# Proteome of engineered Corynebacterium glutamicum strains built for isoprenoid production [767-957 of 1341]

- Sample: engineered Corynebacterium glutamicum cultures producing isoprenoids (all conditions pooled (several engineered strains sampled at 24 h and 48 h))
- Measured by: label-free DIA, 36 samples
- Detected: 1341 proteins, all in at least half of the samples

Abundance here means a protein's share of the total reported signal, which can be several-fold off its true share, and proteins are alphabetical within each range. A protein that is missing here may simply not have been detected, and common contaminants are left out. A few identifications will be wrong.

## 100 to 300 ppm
arc (AAA ATPase forming ring-shaped complexes); argR (Arginine repressor); cgR_0183 (VOC domain-containing protein); cgR_0227 (VOC domain-containing protein); cgR_0417 (dTDP-glucose 4,6-dehydratase); cgR_0423 (Uncharacterized protein); cgR_0690 (FAD-binding PCMH-type domain-containing protein); cgR_0691 (Uncharacterized protein); cgR_0801 (Uncharacterized protein); cgR_0883 (Uncharacterized protein); cgR_0884 (DNA helicase); cgR_0934 (CSD domain-containing protein); cgR_0957 (Glutaredoxin domain-containing protein); cgR_1085 (Flavodoxin_5 domain-containing protein); cgR_1345 (Uncharacterized protein); cgR_1361 (Uncharacterized protein); cgR_1368 (Uncharacterized protein); cgR_1404 (ABC transporter domain-containing protein); cgR_1425 (Uncharacterized protein); cgR_1467 (UPF0434 protein cgR_1467); cgR_1498 (UPF0225 protein cgR_1498); cgR_1547 (Uncharacterized protein).
cgR_1610 (FeS_assembly_P domain-containing protein); cgR_1638 (Putative gluconeogenesis factor); cgR_1644 (Uncharacterized protein); cgR_1664 (Uncharacterized protein); cgR_1693 (Uncharacterized protein); cgR_1744 (Helicase ATP-binding domain-containing protein); cgR_1749 (RNA polymerase sigma factor); cgR_1778 (Uncharacterized protein); cgR_1819 (SBP_bac_5 domain-containing protein); cgR_1833 (Uncharacterized protein); cgR_1940 (Cupin_2 domain-containing protein); cgR_1947 (Uncharacterized protein); cgR_2098 (Uncharacterized protein); cgR_2144 (Deoxyguanosinetriphosphate triphosphohydrolase-like protein); cgR_2151 (Uncharacterized protein); cgR_2238 (2-Hacid_dh_C domain-containing protein); cgR_2241 (OHCU_decarbox domain-containing protein); cgR_2250 (Uncharacterized protein); cgR_2317 (Uncharacterized protein); cgR_2372 (PKS_ER domain-containing protein); cgR_2518 (GH16 domain-containing protein); cgR_2534 (HTH lacI-type domain-containing protein).
cgR_2613 (HTH marR-type domain-containing protein); cgR_2687 (HTH merR-type domain-containing protein); cgR_2691 (Uncharacterized protein); cgR_2699 (Uncharacterized protein); cgR_2777 (Uncharacterized protein); cgR_2785 (Uncharacterized protein); cgR_2822 (HTH gntR-type domain-containing protein); cgR_2844 (Uncharacterized protein); cgR_2891 (Methylated-DNA--protein-cysteine methyltransferase); cgR_2892 (Zinc-type alcohol dehydrogenase-like protein); cgR_2982 (MurNAc-LAA domain-containing protein); cgR_6072 (Chorismate mutase); cgR_6124 (DNA mismatch repair protein MutT); coaBC (Coenzyme A biosynthesis bifunctional protein CoaBC); dcd (dCTP deaminase, dUMP-forming); dnaX (DNA polymerase III subunit gamma/tau); dxr (1-deoxy-D-xylulose 5-phosphate reductoisomerase); hisE (Phosphoribosyl-ATP pyrophosphatase); hrcA (Heat-inducible transcription repressor HrcA); ispD (2-C-methyl-D-erythritol 4-phosphate cytidylyltransferase); nadK (NAD kinase); panC (Pantothenate synthetase).
proC (Pyrroline-5-carboxylate reductase); purF (Amidophosphoribosyltransferase); rimP (Ribosome maturation factor RimP); rsmI (Ribosomal RNA small subunit methyltransferase I); secE (Protein translocase subunit SecE); thiL (Thiamine-monophosphate kinase); tsaD (tRNA N6-adenosine threonylcarbamoyltransferase); ureB (Urease subunit beta); ureE (Urease accessory protein UreE); ureG (Urease accessory protein UreG).

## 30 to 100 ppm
cgR_0046 (ABC transporter domain-containing protein); cgR_0205 (Uncharacterized protein); cgR_0232 (Mak_N_cap domain-containing protein); cgR_0236 (HTH gntR-type domain-containing protein); cgR_0266 (Uncharacterized protein); cgR_0294 (Uncharacterized protein); cgR_0381 (Nudix hydrolase domain-containing protein); cgR_0411 (Glyco_trans_2-like domain-containing protein); cgR_0415 (Glucose-1-phosphate thymidylyltransferase); cgR_0484 (HTH_17 domain-containing protein); cgR_0576 (Uncharacterized protein); cgR_0673 (UDP-glucose 6-dehydrogenase); cgR_0710 (TsaD domain-containing protein); cgR_0730 (Uncharacterized protein); cgR_0765 (Uncharacterized protein); cgR_0798 (Uncharacterized protein); cgR_0847 (ABC transporter domain-containing protein).
cgR_0871 (Uncharacterized protein); cgR_0885 (DNA helicase); cgR_0888 (DNA helicase); cgR_0927 (ABC transporter domain-containing protein); cgR_0930 (DNA helicase); cgR_0931 (Helicase_C_3 domain-containing protein); cgR_0939 (SpoU_methylase domain-containing protein); cgR_1009 (Uncharacterized protein); cgR_1022 (Uncharacterized protein); cgR_1023 (Uncharacterized protein); cgR_1037 (NMO domain-containing protein); cgR_1082 (Uncharacterized protein); cgR_1113 (Transporter); cgR_1134 (Hva1_TUDOR domain-containing protein); cgR_1171 (Uncharacterized protein); cgR_1194 (Dihydropteroate synthase); cgR_1249 (AAA_15 domain-containing protein).
cgR_1277 (Uncharacterized protein); cgR_1326 (Uncharacterized protein); cgR_1334 (Fe/B12 periplasmic-binding domain-containing protein); cgR_1338 (Aldo_ket_red domain-containing protein); cgR_1436 (NmrA domain-containing protein); cgR_1469 (Usp domain-containing protein); cgR_1482 (AAA_31 domain-containing protein); cgR_1503 (BFN domain-containing protein); cgR_1506 (VWFA domain-containing protein); cgR_1509 (Uncharacterized protein); cgR_1593 (Uncharacterized protein); cgR_1712 (Glyco_trans_4-like_N domain-containing protein); cgR_1724 (RibD_C domain-containing protein); cgR_1729 (Uncharacterized protein); cgR_1747 (MTS domain-containing protein); cgR_1780 (ABC transporter domain-containing protein); cgR_1837 (Uncharacterized protein).
cgR_1927 (DAO domain-containing protein); cgR_1965 (Uncharacterized protein); cgR_2013 (DNA-directed DNA polymerase); cgR_2035 (Pyridoxal phosphate homeostasis protein); cgR_2036 (Purine nucleoside phosphorylase); cgR_2046 (Uncharacterized protein); cgR_2073 (Cytochrome bc1 complex cytochrome c subunit); cgR_2076 (Cytochrome-c oxidase); cgR_2117 (SURF1-like protein); cgR_2123 (Uncharacterized protein); cgR_2129 (DUF2183 domain-containing protein); cgR_2139 (Uncharacterized protein); cgR_2161 (Ribosomal RNA small subunit methyltransferase E); cgR_2175 (Maltose alpha-D-glucosyltransferase); cgR_2228 (Uncharacterized protein); cgR_2243 (Uncharacterized protein); cgR_2342 (NAD_binding_9 domain-containing protein).
cgR_2378 (Lar_N domain-containing protein); cgR_2449 (Putative hydro-lyase cgR_2449); cgR_2452 (Uncharacterized protein); cgR_2463 (Corrinoid adenosyltransferase); cgR_2470 (DSBA domain-containing protein); cgR_2473 (tRNA-dihydrouridine synthase); cgR_2513 (D-ser_dehydrat domain-containing protein); cgR_2593 (2-amino-4-hydroxy-6-hydroxymethyldihydropteridine diphosphokinase); cgR_2616 (PPK2 domain-containing protein); cgR_2622 (Uncharacterized protein); cgR_2625 (Uncharacterized protein); cgR_2639 (Putative glutamate--cysteine ligase 2); cgR_2651 (Nudix hydrolase domain-containing protein); cgR_2672 (Uncharacterized protein); cgR_2686 (Aldedh domain-containing protein); cgR_2712 (AAA domain-containing protein); cgR_2725 (Uncharacterized protein).
cgR_2749 (Uncharacterized protein); cgR_2754 (Uncharacterized protein); cgR_2755 (SSD domain-containing protein); cgR_2769 (acidPPc domain-containing protein); cgR_2771 (DUF5129 domain-containing protein); cgR_2805 (GP-PDE domain-containing protein); cgR_2841 (Uncharacterized protein); cgR_2878 (Uncharacterized protein); cgR_2917 (GATase domain-containing protein); cgR_2922 (Uncharacterized protein); cgR_5014 (Uncharacterized protein); cgR_6064 (Anti-sigma factor); cmk (Cytidylate kinase); dapF (Diaminopimelate epimerase); ftsQ (Cell division protein FtsQ); glpK (Glycerol kinase); hemA (Glutamyl-tRNA reductase).
hisH (Imidazole glycerol phosphate synthase subunit HisH); menG (Demethylmenaquinone methyltransferase); mscL (Large-conductance mechanosensitive channel); murD (UDP-N-acetylmuramoylalanine--D-glutamate ligase); nagB (Glucosamine-6-phosphate deaminase); pafA (Pup--protein ligase); panB (3-methyl-2-oxobutanoate hydroxymethyltransferase); pheA (Prephenate dehydratase); pth (Peptidyl-tRNA hydrolase); purK (N5-carboxyaminoimidazole ribonucleotide synthase); rsfS (Ribosomal silencing factor RsfS); xseB (Exodeoxyribonuclease 7 small subunit); xylB (Xylulose kinase).